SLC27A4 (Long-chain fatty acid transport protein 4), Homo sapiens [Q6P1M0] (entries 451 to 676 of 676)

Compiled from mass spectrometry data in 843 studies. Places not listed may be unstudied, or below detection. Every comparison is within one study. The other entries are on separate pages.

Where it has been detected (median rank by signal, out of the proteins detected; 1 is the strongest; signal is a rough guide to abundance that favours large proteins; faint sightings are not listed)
• QBI-293 cells  #4000 of 7000 (1 study)
• right atrium  #3400 of 5200 (1 study)
• SCaBER cells  #3500 of 5400 (1 study)
• ERα-CALUX cells  #3300 of 4700 (1 study)
• CD4+ CAR-T cells  #3400 of 5100 (1 study)
• skull  #3400 of 5100 (1 study)
• umbilical vein endothelial cells  #3700 of 5900 (3 studies, 3700 to 3900)
• MM6 cells  #3700 of 5900 (1 study)
• mesenchymal stem cells  #4000 of 6900 (2 studies, 3900 to 4100)
• NCI-H2030 cells  #3800 of 6200 (1 study)
• pericytes (Homo sapiens with Human immunodeficiency virus 1 with Severe acute respiratory syndrome coronavirus 2)  #3900 of 6500 (1 study)
• testis  #3700 of 5700 (1 study)
• PLB-985 cells  #3800 of 5900 (1 study)
• midbrain organoids  #3900 of 6300 (1 study)
• HFFF2 cells  #4000 of 6700 (1 study)
• CaOV3 cells  #3500 of 5000 (1 study)
• OVCAR-8 cells  #3900 of 6300 (2 studies, 3700 to 4100)
• aortic smooth muscle cells  #3600 of 5300 (1 study)
• OCI-AML2 cells  #3900 of 6100 (1 study)
• EOL-1 cells  #3800 of 5900 (1 study)
• UM-UC-3 cells  #3600 of 5200 (1 study)
• SKM-1 cells  #3900 of 6000 (1 study)
• iPSC-derived astrocytes (Homo sapiens with JC polyomavirus)  #4300 of 7600 (1 study)
• SIG-M5 cells  #3800 of 5800 (1 study)
• tumor pericytes  #3800 of 5600 (1 study)
• mobilized peripheral blood CD34+ cells  #4600 of 8300 (1 study)
• articular chondrocytes  #4300 of 7200 (1 study)
• SW1990 cells  #4300 of 7000 (1 study)
• A375R cells  #3900 of 5600 (1 study)
• retinal pigment epithelium  #4400 of 7100 (1 study)
• ovarian tumor  #4700 of 8100 (2 studies, 4500 to 5000)
• OCI-AML5 cells  #4100 of 5900 (1 study)
• KG-1a cells  #4100 of 6000 (1 study)
• MD55A3 cells  #4700 of 7700 (1 study)
• LPS141 cells  #4400 of 6600 (1 study)
• Flp-In 293 cells  #4700 of 7700 (1 study)
• synovial membrane  #4500 of 7000 (1 study)
• OPM-2 cells  #5000 of 8100 (1 study)
• Ewing sarcoma cells  #4800 of 7300 (1 study)
• IMR-90 cells  #4900 of 7500 (1 study)
• prostate cancer organoids  #4800 of 7100 (1 study)

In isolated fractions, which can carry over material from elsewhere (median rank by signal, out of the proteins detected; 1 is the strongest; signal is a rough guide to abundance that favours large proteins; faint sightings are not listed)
• HEK293T cells, REEP5-positive ER membrane vesicles  #75 of 3700 (1 study)
• HEK293T cells, SEC61b-positive ER membrane vesicles  #180 of 1700 (1 study)
• lung adenocarcinoma cell lines, membranes  #330 of 2200 (1 study)
• SK-BR-3 cells, membranes  #390 of 2500 (1 study)
• HT-1197 cells, amyloid fraction  #330 of 1500 (1 study)
• HEK293T cells, microsomes  #700 of 6400 (1 study)
• glioblastoma cells, mitochondria-associated membranes  #770 of 7500 (1 study)
• PNT2 cells, membranes  #560 of 3000 (1 study)
• angular gyrus, sarkosyl-insoluble fraction  #920 of 7500 (1 study)
• A549 cells, early endosomes (Homo sapiens with Influenza A virus)  #1000 of 7400 (1 study)
• A549 cells, late endosomes (Homo sapiens with Influenza A virus)  #1200 of 7200 (1 study)
• K562 cells, mitochondria  #770 of 3100 (1 study)
• HEK293 cells, mitochondria  #1200 of 7000 (2 studies, 460 to 1800)
• PC-3 cells, membranes  #970 of 4600 (1 study)
• HEK293T cells, lysosomes  #760 of 2600 (1 study)
• plasma cells, cell surface  #950 of 3500 (1 study)
• HCT116 cells, nucleus  #1100 of 4700 (1 study)
• retinal pigment epithelium, mitochondria-enriched fraction  #1100 of 4100 (1 study)
• cerebral cortex, synaptoneurosomes  #1300 of 5400 (1 study)
• rhabdomyosarcoma cells, membranes  #1300 of 4500 (1 study)
• neuroblastoma xenograft, plasma membrane  #1300 of 4500 (1 study)
• RPE1 cells, chromatin  #1400 of 4600 (1 study)
• fibroblasts, organelles (Homo sapiens with Murine respirovirus)  #1700 of 6700 (1 study)
• fibroblasts, organelles  #1700 of 6700 (1 study)
• engineered vascular tissue, ECM-enriched extract (guanidine)  #2100 of 7800 (1 study)
• engineered vascular tissue, soluble extract  #2300 of 8100 (1 study)

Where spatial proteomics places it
• endoplasmic reticulum  U2OS cells, Flp-In 293 cells, MRC-5 cells, fibroblasts, liver, HEK293 cells, SGBS adipocytes, THP-1 cells, iNeurons, CFBE41o- cells, A549 cells

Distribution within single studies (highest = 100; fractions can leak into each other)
• thyroid cancer cells 100, biliary tract cancer cell lines 78, upper aerodigestive tract cancer cell lines 71, stomach cancer cell lines 65, down to haematopoietic and lymphoid cancer cell lines 38
• SK-BR-3 cells 100, HCC1954 cells 63, LCC2 cells 60, MCF7 cells 59, down to HCC1569 cells 43
• RKO cells 100, HT-29 cells 40, induced pluripotent stem cells 24
• HL-60 cells 100, Kasumi-1 cells 64, KG-1 cells 55, Mono-Mac-6 cells 53, down to PL-21 cells 13
• G-361 cells 100, SH-4 cells 87, SK-MEL-3 cells 76, RPMI-7951 cells 59, down to SK-MEL-1 cells 39
• SK-BR-3 cells membranes 100, PNT2 cells membranes 82, Caco-2 cells membranes 27
• HuH-1 cells 100, HuH-6 cells 99, PLC/PRF/5 cells 89, Huh7 cells 70, down to Hep3B cells 49
• MCF7 cells 100, SK-MEL-2 cells 59, NCI-H1975 cells 51, BLM cells 47, down to A431 cells 18
• AsPC-1 cells 100, Panc 10.05 cells 98, HPAC cells 88, MIA PaCa-2 cells 52, down to PANC-1 cells 19
• HuH-1 cells 100, Huh-6 cells 99, PLC/PRF/5 cells 88, Huh7 cells 70, down to Hep3B cells 49
• SK-OV-3 cells 100, NIH:OVCAR-3 cells 99, KURAMOCHI cells 85, IGROV1 cells 69, down to CaOV3 cells 40
• fractions of HEK293T cells: REEP5-positive ER membrane vesicles 100, microsomes 10, whole 3
• fractions of HEK293T cells: SEC61b-positive ER membrane vesicles 100, microsomes 16, whole 6
• fractions of MDA-MB-231 cells: motile vesicles 100, blebbisomes 96, large extracellular vesicles 56, small extracellular vesicles 14

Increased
• osteogenic induction for 14 days vs growth medium (day 0), mock control cells, in human ASC/TERT1 adipose-derived mesenchymal stem cells carrying an empty vector: 2.1-fold (n=3)
• osteogenic induction for 14 days vs growth medium (day 0), control shRNA cells, in human ASC/TERT1 adipose-derived mesenchymal stem cells carrying a control shRNA vector: 2.4-fold (n=3)
• EBV infection (2 days) vs uninfected, in primary B cells isolated from human peripheral blood and cultured: 1.5-fold (n=3)
• EBV infection (4 days) vs uninfected, in primary B cells isolated from human peripheral blood and cultured: 1.6-fold (n=3)
• adipogenic differentiation (14 days) vs undifferentiated, in human bone marrow-derived mesenchymal stromal cells expanded in culture: 3.1-fold (n=5)
• 1% O2 vs 20% O2 for 7 days, in primary human coronary artery endothelial cells cultured for 7 days: 1.6-fold (n=5)
• cortical organoids (IDMA medium) vs undifferentiated iPSCs, in 10-week cortical organoids differentiated from human induced pluripotent stem cells vs human induced pluripotent stem cells (UCLiOO017-A-1 line): 2.2-fold (n=3)
• cortical organoids (BrainPhys medium) vs undifferentiated iPSCs, in 10-week cortical organoids differentiated from human induced pluripotent stem cells vs human induced pluripotent stem cells (UCLiOO017-A-1 line): 3.6-fold (n=3)
• Torin plus ATR inhibitor vs Torin alone, in cultured human cells (FamC set): 1.5-fold (n=4)
• Torin plus ATR inhibitor vs Torin alone, in cultured human cells (FamB set): 1.4-fold (n=4)
• rosiglitazone vs solvent control, in adipocytes differentiated in culture from stromal vascular fraction cells of human subcutaneous adipose tissue: 1.9-fold (n=7)
• embryoid bodies vs iPSCs, in embryoid bodies differentiated from human hi12 iPSCs vs human hi12 induced pluripotent stem cells: 1.3-fold (n=3)
• embryoid body differentiation vs undifferentiated stem cells, in embryoid bodies differentiated from human HS980 embryonic stem cells vs human HS980 embryonic stem cells: 1.3-fold (n=3)
• toxic epidermal necrolysis vs healthy skin, in pan-cytokeratin-positive keratinocytes laser-microdissected from FFPE skin biopsies of people: 1.8-fold (n=5)
• MLN4924 vs DMSO in complete medium, in human HEK293T cells: 1.5-fold (n=4)
• serum-free substitute vs fetal bovine serum at seeding, 1 week culture, in 3D spheroids of primary human hepatocytes: 1.5-fold (n=4)
• HCMV infection (72 h) vs mock, in wild-type cells, in human HFF-1 foreskin fibroblasts: 2.1-fold (n=4)
• HCMV infection (48 h) vs mock, in ZAP knockout cells, in human HFF-1 foreskin fibroblasts: 1.5-fold (n=4)
• HCMV infection (72 h) vs mock, in ZAP knockout cells, in human HFF-1 foreskin fibroblasts: 1.9-fold (n=4)
• induced hepatocytes vs iPSCs, both control, in induced hepatocytes differentiated from human iPSCs in culture vs human induced pluripotent stem cells: 1.8-fold (n=5)
• Ngn2-induced neurons (18 days) vs hiPSCs, in human hiPSC-derived Ngn2-induced neurons vs human hiPSCs: 3.5-fold (n=2)
• day 10 vs day 0 of neuronal differentiation, in H9 human embryonic stem cells differentiating into induced neurons by NGN2 induction: 1.5-fold (n=2)
• 9 days of differentiation vs undifferentiated iPSCs, in human iPSC-derived NGN2-induced glial-free excitatory neurons (igNeurons) differentiated from iPSCs: 2.8-fold (n=3)
• day 40 neurons vs undifferentiated iPSCs, in human iPSC-derived NGN2-induced glial-free excitatory neurons (igNeurons) differentiated from iPSCs: 4.7-fold (n=3)
• day 7 of neuronal induction vs undifferentiated iPSCs, in human iPSC-derived cells carrying doxycycline-inducible NGN2, cultured feeder-free: 1.9-fold (n=3)
• day 14 of neuronal induction vs undifferentiated iPSCs, in human iPSC-derived cells carrying doxycycline-inducible NGN2, cultured feeder-free: 2.1-fold (n=3)
• lesional vs non-lesional skin of psoriasis patients, in laser-microdissected inner epidermis (excluding stratum corneum) of human skin biopsies: 1.8-fold (n=8)
• lesional psoriasis skin vs healthy control skin, in laser-microdissected inner epidermis (excluding stratum corneum) of human skin biopsies: 1.5-fold (n=8)
• day 17 of differentiation vs day 0, in human induced pluripotent stem cells differentiated into keratinocytes in culture: 2.2-fold (n=5)
• day 3 of neuronal differentiation vs undifferentiated iPSCs, in human KOLF2.1J iPSCs differentiated into neurons in culture: 1.6-fold (n=5)
• day 7 of neuronal differentiation vs undifferentiated iPSCs, in human KOLF2.1J iPSCs differentiated into neurons in culture: 4-fold (n=5)
• day 10 of neuronal differentiation vs undifferentiated iPSCs, in human KOLF2.1J iPSCs differentiated into neurons in culture: 3.8-fold (n=5)
• day 14 of neuronal differentiation vs undifferentiated iPSCs, in human KOLF2.1J iPSCs differentiated into neurons in culture: 3.9-fold (n=5); this study has 2 more such comparisons
• day 3 vs day 0 of doxycycline-induced NGN3 differentiation, in human NGN3-inducible iPSC-derived neurons (NGN3m line) differentiated in culture: 1.6-fold (n=3)
• day 5 vs day 0 of doxycycline-induced NGN3 differentiation, in human NGN3-inducible iPSC-derived neurons (NGN3m line) differentiated in culture: 3.1-fold (n=3)
• day 5 vs day 3 of doxycycline-induced NGN3 differentiation, in human NGN3-inducible iPSC-derived neurons (NGN3m line) differentiated in culture: 1.8-fold (n=3)
• day 4 of differentiation vs day 0 iPSCs, in human Ff-I01 iPSCs differentiated into hepatocyte-like cells in 2D culture: 2.8-fold (n=2)
• day 7 of differentiation vs day 0 iPSCs, in human Ff-I01 iPSCs differentiated into hepatocyte-like cells in 2D culture: 4.1-fold (n=3)
• day 9 of differentiation vs day 0 iPSCs, in human Ff-I01 iPSCs differentiated into hepatocyte-like cells in 2D culture: 3.6-fold (n=3)
• day 11 of differentiation vs day 0 iPSCs, in human Ff-I01 iPSCs differentiated into hepatocyte-like cells in 2D culture: 3.5-fold (n=3); this study has 3 more such comparisons
• basal-out suspension culture vs Matrigel culture, both in differentiation medium for 6 days, in human jejunal enteroids derived from adult stem cells: 2.5-fold (n=4)
• apical-out suspension culture vs Matrigel culture, both in differentiation medium for 6 days, in human jejunal enteroids derived from adult stem cells: 5.4-fold (n=4)
• pitavastatin (24 h) vs DMSO, in BRAF-inhibitor resistant cells, in human K029A melanoma cells: 1.3-fold (n=3)
• imatinib-resistant ImR vs parental K562, both drug-free, in human K562 chronic myeloid leukemia cells and their imatinib-resistant derivative ImR: 1.4-fold (n=4)
• day 15 of differentiation vs day 0, wild type, in human LUHMES cells differentiated towards neurons in culture: 1.8-fold (n=3)
• long-term estrogen deprivation vs parental regular medium, in human MCF7 breast cancer cells: 1.6-fold (n=3)
• 500 nM brequinar (7 days) vs DMSO, in human PaTu-8902 pancreatic cancer cells: 1.5-fold (n=3)
• 5 uM brequinar (7 days) vs DMSO, in human PaTu-8902 pancreatic cancer cells: 1.5-fold (n=3)
• signet ring carcinoma cells vs non-cancerous epithelial cells, in laser-microdissected cells from formalin-fixed prostate tissue of a patient with signet ring cell carcinoma: 2-fold (n=3)
• retinoic acid (7 days) vs vehicle, in human SH-SY5Y neuroblastoma cells: 1.5-fold (n=3)
• FT671 vs DMSO, undifferentiated, in human SH-SY5Y neuroblastoma cells: 1.6-fold (n=3)
• retinoic acid in 10% FBS for 6 days vs undifferentiated, in human SH-SY5Y neuroblastoma cells: 4.1-fold (n=3)
• retinoic acid then retinoic acid plus TPA in 10% FBS for 6 days vs undifferentiated, in human SH-SY5Y neuroblastoma cells: 2.6-fold (n=3)
• differentiation for 10 days vs undifferentiated, wild type, in human SH-SY5Y neuroblastoma cells: 1.7-fold (n=3)
• DOT1L inhibitor plus EZH2 inhibitor vs DMSO, in human SU-DHL-6 diffuse large B cell lymphoma cells: 1.6-fold (n=4)
• oxaliplatin vs untreated, both with OGT knockdown, in human SW620 colorectal cancer cells: 3.6-fold (n=3)
• chronic vs acute stimulation at day 8, in in vitro stimulated primary human T cells: 1.8-fold (n=3)
• PMA-differentiated M0 macrophages vs undifferentiated THP-1 monocytes, in PMA-differentiated human THP-1 macrophages vs human THP-1 cells: 2.8-fold (n=3)
• etoposide-resistant WERI-ETOR vs parental WERI-RB1, in human WERI-RB1 retinoblastoma cells: 1.5-fold (n=5)

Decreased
• c9+FTLD-TDP vs healthy control, in brain tissue from human donors: 2.2-fold (n=10)
• Torin vs DMSO, in cultured human cells (FamC set): 1.6-fold (n=4)
• Torin vs DMSO, in cultured human cells (FamB set): 1.4-fold (n=4)
• cerebral amyloid angiopathy vs non-demented controls (Braak 0-3), in frontal cortex tissue homogenates from human donors: 1.8-fold (n=5)
• CSC-enriched spheroids in serum-free 3D culture vs adherent parental cells in serum-containing medium, in human HCT116 colorectal cancer cells: 3.6-fold (n=3)
• MRPS31 knockout vs wild type, in human HEK293 cells: 2.5-fold (n=4)
• chronic heat stress 39 °C for 1 day vs 37 °C, wild type, in human HEK293T cells: 1.6-fold (n=3)
• chronic heat stress 39 °C for 1 day vs 37 °C, Hsp90α knockout, in human HEK293T cells: 1.6-fold (n=3)
• chronic heat stress 39 °C for 4 days vs 37 °C, Hsp90α knockout, in human HEK293T cells: 1.7-fold (n=3)
• miR-34a vs negative control siRNA, in human HEK293T cells: 1.3-fold (n=5)
• abasic-modified miR-34a vs negative control siRNA, in human HEK293T cells: 1.4-fold (n=5)
• HNF4A DNA-binding domain deletion vs wild type, at day 9, in hepatic progenitor cells (day 9 of differentiation) derived from human embryonic stem cells: 1.5-fold (n=4)
• PSTK knockout vs wild type, in human HT-1080 cells: 1.7-fold (n=5)
• ulcer edge vs paired non-involved tissue, in ileal biopsies from patients with Crohn's disease: 1.7-fold (n=8)
• day 1 vs day 0 of neuronal differentiation, in H9 human embryonic stem cells differentiating into induced neurons by NGN2 induction: 1.6-fold (n=2)
• day 4 vs day 0 of neuronal differentiation, in H9 human embryonic stem cells differentiating into induced neurons by NGN2 induction: 1.7-fold (n=2)
• day 6 vs day 0 of neuronal differentiation, in H9 human embryonic stem cells differentiating into induced neurons by NGN2 induction: 1.6-fold (n=2)
• iPSC 201B7 vs parental dermal fibroblasts, in human induced pluripotent stem cells 201B7 vs human dermal fibroblasts HDF1388 in culture: 2.6-fold (n=3)
• Crohn's disease vs healthy control, in intestinal biopsies (ileum or colon) from newly diagnosed, treatment-naive patients and healthy controls: 2.4-fold (n=67)
• chronic BRAF-inhibitor resistant vs parental, both DMSO-treated, in human K029A melanoma cells: 1.7-fold (n=3)
• differentiation day 3 (72 h) vs proliferating myoblasts (day -1), in immortalized human KM155C25 skeletal muscle satellite cells: 1.3-fold (n=3)
• LNCaP prostate cancer cells vs benign RWPE-1 cells, both in MEM, in human LNCaP prostate cancer cells vs human RWPE-1 benign prostate epithelial cells: 1.5-fold (n=3)
• human plasma-like medium vs conventional DMEM, both in 2D culture, in human MCF-7 breast cancer cells: 1.5-fold (n=4)
• doxycycline-induced CDS2 knockout vs DMSO vehicle, in human MP41 uveal melanoma cells expressing Cas9 with a doxycycline-inducible CDS2 sgRNA: 1.5-fold (n=3)
• radioresistant OE33R vs parental radiosensitive OE33P, in human OE33 oesophageal adenocarcinoma cells: 1.7-fold (n=4)
• pancreatoblastoma vs acinar cell carcinoma, in formalin-fixed paraffin-embedded pancreas tissue from people: quantified only in acinar carcinoma (n=10)
• cisplatin-induced drug-resistant cells vs parental, in single human PC3 prostate cancer cells: 1.7-fold (n=72)
• ZNF217 knockout vs wild type, in human RC-K8 lymphoma cell clones: 1.4-fold (n=4)
• day 18 vs day 0 of neuronal induction, 3D culture, in human ReNcell neural stem cells differentiated into neurons: 1.3-fold (n=2)
• SW620 vs SW480 cells, in human SW620 colorectal adenocarcinoma cells vs human SW480 colorectal adenocarcinoma cells: 1.3-fold (n=3)
• Bardoxolone vs DMSO, in human U2OS cells: 1.7-fold (n=4)

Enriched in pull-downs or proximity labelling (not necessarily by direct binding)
• FLAG-PLIN5 pull-down vs FLAG-β-Gal pull-down, in anti-FLAG pull-downs from human AC16 cardiomyocytes: 8-fold (n=3)
• FLAG-PLIN5(Δ461-463) pull-down vs FLAG-β-Gal pull-down, in anti-FLAG pull-downs from human AC16 cardiomyocytes: 3.1-fold (n=3)
• 3xFLAG-AMBRA1 pull-down vs 3xFLAG alone, both with pevonedistat, in anti-FLAG pull-downs from human BT-16 atypical teratoid rhabdoid tumor cells: 2.2-fold (n=5)
• RP11-433J24.5 microprotein pull-down vs FLAG control, in anti-FLAG pull-downs from human cells expressing FLAG-tagged constructs: 4-fold (n=3)
• full-length MKLP2-GFP pull-down vs GFP alone, in GFP pull-downs from human cells: quantified only in MKLP2 full-length (n=3)
• NDUFA9 pull-down vs mitochondrial-targeted control, empty vector, DMSO, in streptavidin pull-downs of mitochondrial fractions from human cultured cells expressing TurboID (BF) fusions: 2.1-fold (n=3)
• TXNDC15-GFP pull-down vs control IP, in GFP pull-downs from human cultured epithelial cells: 320-fold (n=2)
• BirA*-GR pull-down vs BirA* alone, both vehicle-treated, in BioID streptavidin pull-downs of BirA*-GR from human Flp-In T-REx 293 cells vs streptavidin pull-downs of BirA* control from human Flp-In T-REx 293 cells: 48-fold (n=2)
• GFP-METTL9 pull-down vs GFP alone, in GFP-Trap pull-downs from human HEK-293 T-REx Flp-In cells: quantified only in GFP-METTL9 (n=3)
• wild-type iRhom2-3xHA pull-down vs GFP control, in anti-HA immunoprecipitates from human HEK293 cells stably expressing GFP or HA-tagged mouse iRhom2: quantified only in wild-type iRhom2 (n=3)
• AGT-Mi-expressing cells vs untransfected cells, anti-AGT pull-down, in anti-AGT immunoprecipitates from human HEK293 cells: 5.4-fold (n=3)
• SLC6A8 wild-type pull-down vs GFP alone, in Strep-Tactin pull-downs from human HEK293 Jump-In cells expressing Strep-HA tagged bait: 9.5-fold (n=2)
• PKA C alpha W197R pull-down vs negative control, in anti-FLAG pull-downs from human HEK293 cells: 9.2-fold (n=2)
• TwinStrep-AMPK alpha1 pull-down vs vector control pull-down, in Strep affinity pull-downs from human HEK293T cells: 4.7-fold (n=3)
• Flag-CDR1 pull-down vs parental cell pull-down, in anti-FLAG pull-downs from human HEK293T cells expressing Flag-CDR1 vs anti-FLAG pull-downs from parental human HEK293T cells: quantified only in CDR1 bait (n=3)
• FAM134B BiCAP pull-down vs control vector pull-down, in anti-GFP BiCAP pull-downs from human HEK293T cells co-expressing V1 and V2 constructs: 4.4-fold (n=3)
• SFB-FAM134B pull-down vs SFB-empty pull-down, both with non-targeting siRNA, in pull-downs of SFB-tagged proteins from human HEK293T cells: quantified only in FAM134B NT (n=3)
• PLD3-FLAG pull-down vs untagged PLD3 control, in anti-FLAG pull-downs from human HEK293T cells co-expressing PLD3 and FICD: 15-fold (n=3)
• Flag-p62 pull-down vs empty vector pull-down, in anti-Flag pull-downs from human HEK293T cells: quantified only in Flag-p62 (n=3)
• TOMM22-FLAG pull-down vs empty vector pull-down, in anti-FLAG pull-downs from mitochondria of human HEK293T cells: 6.2-fold (n=4)
• TOMM22-FLAG pull-down vs empty vector pull-down, both after tBu-PhoX crosslinking, in anti-FLAG pull-downs from mitochondria of human HEK293T cells: 4.8-fold (n=5)
• ER-tag anti-HA IP vs control-tag IP, in human HEK293T cells expressing EMC3-mScarlet epitope-tag constructs: 1400-fold (n=3)
• TurboID-TMEM120A vs TurboID-NES, in streptavidin pull-downs from ER membrane fractions of human HEK293T cells treated with oleic acid: 5.1-fold (n=3)
• FLAG-BAD pull-down vs empty vector pull-down, in anti-FLAG pull-downs from human HKE3 colon cancer cells: 3.3-fold (n=6)
• POU5F1B-HA pull-down vs GFP control, in anti-HA pull-downs from human HT29 colorectal cancer cells with doxycycline-induced transgene: 2.1-fold (n=3)
• ATG7(2) pull-down vs empty vector pull-down, in anti-FLAG pull-downs from human Huh7 cells: quantified only in ATG7(2) bait (n=3)
• ATG7(2) pull-down vs uninduced control pull-down, in anti-FLAG pull-downs from human Huh7 cells: 2.1-fold (n=3)
• mEGFP-SEC22B pull-down vs mEGFP alone pull-down, in GFP-Trap pull-downs from lentivirally transduced human HUVECs: 11-fold (n=3)
• EV RNA-tagged pull-down vs control, 3 h co-incubation, in RNA-binding protein pull-downs from human Jurkat T cells co-incubated with EVs from RBE cells: 3.6-fold (n=3)
• GFP-PRICKLE1 pull-down vs GFP alone, in anti-GFP pull-downs from human MDA-MB-231 breast cancer cells stably expressing GFP or GFP-PRICKLE1: quantified only in GFP-PRICKLE1 (n=2)
• 673A-Ald probe pull-down vs DMSO no-probe control, in streptavidin pull-downs from human cells with doxycycline-induced NRAS Q61R expression after 14 days of senescence induction: 2.9-fold (n=4)
• HA-FLAG-CCNF pull-down vs HA-FLAG-TBC1D7 pull-down, in anti-HA pull-downs from human SH-SY5Y cells stably expressing HA-FLAG-tagged proteins: quantified only in CCNF bait (n=3)
• NS4A BioID vs negative control, in BioID proximity-labelled proteins from human T-REx HEK293 cells: 8.9-fold (n=4)
• surface-biotinylated capture vs control capture, hypoxia, in streptavidin pull-downs from human U87MG glioma cells: 4.1-fold (n=3)
• endocytosed biotinylated capture vs control capture, hypoxia, in streptavidin pull-downs from human U87MG glioma cells: 4.5-fold (n=3)
• Cav-1 pull-down vs IgG isotype control pull-down, in anti-Cav-1 pull-downs from human XG-21 myeloma cells vs anti-IgG isotype control pull-downs from human XG-21 myeloma cells: quantified only in Cav-1 IP (n=5)

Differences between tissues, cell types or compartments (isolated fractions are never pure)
• blood outgrowth endothelial cells vs umbilical vein endothelial cells, both untreated, in Homo sapiens: 1.6-fold higher (n=3)
• membrane/organelle fraction vs cytosol, resting cells, in Homo sapiens CD4+ T cells: 3.7-fold higher (n=3)
• isolated cerebral vessels vs bulk cortical tissue, in cortical brain tissue of healthy adult humans: 1.9-fold higher (n=4)
• cultured fibroblasts vs cultured keratinocytes, in Homo sapiens: 3.7-fold lower (n=5)
• fibroblasts vs iPSCs, in Homo sapiens: 1.5-fold higher (n=3)
• foreskin fibroblasts vs H9 embryonic stem cells, in Homo sapiens: 1.6-fold higher (n=3)
• foreskin fibroblasts vs HS980 embryonic stem cells, in Homo sapiens: 1.7-fold higher (n=3)
• microsomes vs cell lysate, in human HEK293T cells expressing cleavable epitope-tagged REEP5: 2.3-fold higher (n=3)
• microsomes vs cell lysate, in human HEK293T cells expressing cleavable epitope-tagged SEC61b: 2.2-fold higher (n=3)
• HT-29 cells vs iPSCs, in Homo sapiens: 1.7-fold higher (n=3)
• HUVECs vs iPSCs, in Homo sapiens: 2.4-fold higher (n=3)
• KURAMOCHI vs OVSAHO cells, in Homo sapiens: 1.9-fold higher (n=6)
• KURAMOCHI vs CAOV3 cells, in Homo sapiens: 2.1-fold higher (n=6)
• MoVes vs small EVs, in extracellular vesicles from human MDA-MB-231 breast cancer cells: 7.4-fold higher (n=3)
• hSYN1::dTomato+ neurons vs SOX2::EGFP+ progenitors at day 60, in Homo sapiens: 1.3-fold higher (n=3)
• RKO cells vs iPSCs, in Homo sapiens: 4.1-fold higher (n=3)
• SCC-25 cells vs HSC-6 cells, in Homo sapiens: 2.4-fold higher (n=3)
• extruded nanovesicles vs whole cell lysate, in Homo sapiens trophectoderm stem cells: 2.2-fold higher (n=5)